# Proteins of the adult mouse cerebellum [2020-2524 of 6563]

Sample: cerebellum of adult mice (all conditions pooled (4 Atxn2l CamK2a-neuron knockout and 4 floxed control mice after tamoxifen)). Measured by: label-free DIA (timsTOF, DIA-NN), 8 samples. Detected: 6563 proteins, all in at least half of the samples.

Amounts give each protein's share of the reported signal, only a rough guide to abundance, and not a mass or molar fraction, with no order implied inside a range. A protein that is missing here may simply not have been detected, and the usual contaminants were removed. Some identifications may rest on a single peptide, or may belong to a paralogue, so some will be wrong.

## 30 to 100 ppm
Gene	Description	Matched species
ABCE1		
ABCF3		
ABHD3		
ABL2		
ABR		
ACADSB		
ACAP2		
ACBD3		
ACBD5		
ACOT13		
ACSL1		
ACSS2		
ACTG2		
ACTL6B		
ACTR1B		
ADCY8		
ADGRL1		
ADGRL3		
ADNP		
ADO		
ADRM1		
AFDN		
AFG1L		
AGAP3		
AGPAT5		
AIFM3		
AKR1B15		
AKR1E2		
AKT1		
ALCAM		
ALDH18A1		
ALG5		
ANKFY1		
ANKMY2		
ANLN		
ANXA11		
ANXA2		
ANXA4		
APBB1		
ARFGEF2		
ARHGEF12		
ARID1A		
ARIH1		
ARMC8		
ARMT1		
ASAP1		
ASIC1		
ASNS		
ATP2C1		
ATP5IF1		
ATP6V1G1		
ATRX		
ATXN2L		
AVL9		
BAG6		
BLVRB		
BSDC1		
C11orf68		
C12orf4		
CAMK1		
CAMSAP2		
CAPG		
CBX1		
CCDC47		
CCDC93		
CDC34		
CDC42BPB		
CDC73		
CDH2		
CDK16		
CDK17		
CDK19		
CDKN1B		
CERT1		
CFDP1		
CHAMP1		
CHMP5		
CHMP7		
CLASP1		
CLIC6		
CNN1		
CNOT1		
CNOT3		
CNOT9		
CNTNAP4		
COA3		
COBLL1		
COL4A2		
COPG2		
COPS8		
COPZ1		
COQ3		
COQ4		
CP		
CPNE1		
CPNE3		
CPT2		
CRAT		
CRELD1		
CRYZ		
CSTF3		
CTNNBIP1		
CTNND1		
CTR9		
CTSZ		
CUEDC2		
CUL2		
CUL4A		
CUTC		
CYB5A		
CYGB		
CYLD		
DAAM1		
DAB2IP		
DDI2		
DHDH		
DHODH		
DHRS1		
DHRS11		
DHRS4		
DMD		
DNAJA3		
DNAJB1		
DNAJB14		
DNAJC16		
DNAL1		
DOCK4		
DOCK7		
DPP10		
DTX3		
DUSP10		
ECPAS		
EFR3A		
EFR3B		
EHBP1		
EIF3F		
EIF3M		
EIF4EBP2		
EIF4G3		
ELAC1		
ELAC2		
ELMO2		
EMC3		
EMC7		
EML2		
ENPP6		
EXOC5		
EXOC8		
EXOG		
FAAH		
FABP7		
FAIM		
Fam136a	Protein FAM136A	Tachuris rubrigastra
fam234a	Family with sequence similarity 234 member A	Myripristis murdjan
FAM3C		
FAM98A		
FBL		
FBXL16		
FEZ1		
FGA		
FLII		
FLYWCH1		
FN1		
FN3KRP		
FNTA		
FNTB		
FYN		
GABARAP		
GAMT		
GART		
GATD1		
GBE1		
GK		
GMPR2		
GNAL		
GNS		
GOLGA1		
GOLPH3		
GPR158		
GPSM1		
GRM2		
GRM3		
GSS		
GSTA2		
GSTM1		
GSTM2		
GSTO1		
GTF3C4		
GTPBP1		
GUCY1B1		
GUK1		
HACD3		
HAPLN4		
HCN2		
HIKESHI		
HIP1R		
HNRNPH2		
HSCB		
HSPG2		
HTATSF1		
HTRA1		
HTT		
IDE		
IDI1		
IGSF9B		
IK		
ILK		
INPP5F		
IPO9		
ISCA2		
ISOC1		
ISYNA1		
ITGA6		
ITGAV		
ITIH3		
ITIH4		
ITM2C		
JAKMIP3		
JUP		
KARS1		
KATNAL1		
KCMF1		
KCNC1		
KCNN2		
KIF3A		
LACTB		
LAMA1		
LARS1		
LARS2		
LIMCH1		
LMAN2		
LNPK		
LRPAP1		
LRRC59		
LY6H		
LYAR		
LYPLA1		
LYRM4		
MACROD2		
MAGI1		
MAGI2		
MAP2K2		
MAP7D2		
MAPKAPK5		
MARK1		
MARK3		
MAZ		
MCRIP1		
MCTS1		
MDP1		
ME2		
MECR		
MEF2D		
MIA3		
MLEC		
MLF2		
MON2		
MRPL10		
MRPL15		
MTA1		
MTA2		
MTCH1		
MTMR1		
MTMR2		
MYLK		
NAA15		
NAB2		
NCKIPSD		
NDUFA10		
NEDD4L		
NEK7		
NFIA		
NFIB		
NHSL1		
NID1		
NIT2		
NLGN3		
NOP10		
NPC2		
NPL		
NRXN1		
NRXN2		
NT5C2		
NT5C3A		
NT5DC3		
NUDT2		
NUMBL		
NUP107		
NUP155		
NUP205		
NUP62		
NUP93		
OGA		
OLFM3		
OSBP2		
OSBPL6		
OSBPL8		
OSBPL9		
OSCP1		
PABPC4		
PALLD		
PANK4		
PARP1		
PBX1		
PCBD2		
PDE4D		
PDP1		
PEF1		
PHF6		
PHKA1		
PIK3C3		
PIN4		
PIP4P2		
PITPNC1		
PLCH1		
PLD5		
PMPCA		
POLR2B		
POLR2I		
PPFIA2		
PPIG		
PPIH		
PPIL1		
PPP1R12C		
PPP1R16B		
PPP1R2		
PPP1R9A		
PPP2R5A		
PPP6C		
PPP6R3		
PPTC7		
PQBP1		
PRDX4		
PRELP		
PRKAG1		
PRKCD		
PRKCI		
PRMT8		
PRPF3		
PRPF40A		
PRPF4B		
PRPS2		
PRRT3		
PSD2		
PSMD8		
PSME3		
PTGR2		
PTPMT1		
PTPN4		
PURG		
PYCR1		
RAB15		
RAB30		
RAB31		
RAB4A		
RABGAP1L		
RABGGTA		
RABGGTB		
RAE1		
RALA		
RALGAPA1		
RALYL		
RAP2A		
RBBP4		
RBM25		
RBP1		
REEP2		
REXO2		
RGS3		
RGS6		
RHOC		
RILPL1		
RIMS3		
RNF11		
RNF14		
RNF2		
RPA1		
RPRD1A		
RTCA		
RUFY1		
SACS		
SART1		
SCAI		
SCRN3		
SCYL2		
SDHD		
SEC23IP		
SEC24A		
SELENOF		
SELENOT		
SEPTIN9		
SETD3		
SGSM1		
SGTB		
SHFL		
SKIC8		
SLC12A6		
SLC17A6		
SLC24A2		
SLC25A19		
SLC25A46		
SLC32A1		
SLC3A2		
SLC8A3		
SLC9A1		
SLMAP		
SMARCA5		
SMARCD1		
SMARCD2		
SMCHD1		
SNPH		
SNRNP40		
SNX16		
SNX3		
SNX5		
SON		
SORL1		
SPAG7		
SPARCL1		
SPART		
SPIRE1		
SPOCK2		
SPRYD7		
SRM		
SRP14		
SRP54		
SRP9		
SRPK2		
SRRM1		
SRSF9		
SS18L1		
SSR4		
SSRP1		
STARD10		
STAU1		
STMN3		
STX1A		
STXBP3		
SUGP2		
SUMO3		
TACC1		
TACC2		
TAOK1		
TAOK2		
TBC1D4		
TBCA		
TCP11L1		
TDRKH		
TECPR1		
TESC		
THOC7		
TIA1		
TMED2		
TMED4		
TMEM11		
TMEM201	Transmembrane protein 201 isoform X1	Panthera pardus
tmem263	Cation/H+ exchanger protein 2	Oreochromis niloticus
TMX3		
TNIK		
TNK2		
TNPO1		
TOM1		
TPRG1L		
TRAPPC3		
TRAPPC5		
TRIAP1		
TRMT5		
TTC1		
TTC9		
TTLL12		
TUSC3		
U2SURP		
UBA6		
UBAC1		
UBE2B		
UBE2J1		
UBE2K		
UBFD1		
UBXN6		
UGGT1		
UNC13C		
UQCC2		
USP39		
USP47		
USP9X		
VAMP4		
VCPIP1		
VIPAS39		
VPS25		
VPS37C		
VPS4A		
VPS4B		
VPS51		
VPS52		
WASHC4		
WDFY1		
WDR77		
YME1L1		
YTHDF1		
ZBTB18		
ZDHHC5		
ZNF143		
ZNF385A	Zinc finger protein 385A	Capra hircus
ZNF638		
ZZEF1		